bhuS (Hemin transport protein) in Bordetella pertussis [Q7VSQ5]

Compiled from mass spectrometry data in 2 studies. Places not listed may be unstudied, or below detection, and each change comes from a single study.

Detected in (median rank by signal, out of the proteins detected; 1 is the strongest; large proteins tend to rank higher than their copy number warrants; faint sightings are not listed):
- cultured cells	#940 of 2300 (1 study)

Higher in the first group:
- iron-depleted vs iron-replete medium, wild type — Bordetella pertussis Tohama I cultured in Steiner-Scholte medium — quantified only in WT iron-depleted (n=4)
- iron-depleted vs iron-replete medium, hfq mutant — Bordetella pertussis Tohama I cultured in Steiner-Scholte medium — quantified only in hfq mutant iron-depleted (n=4)

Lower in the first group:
- hfq deletion vs wild type, both in iron-depleted medium — Bordetella pertussis Tohama I cultured in Steiner-Scholte medium — 1.7-fold (n=4)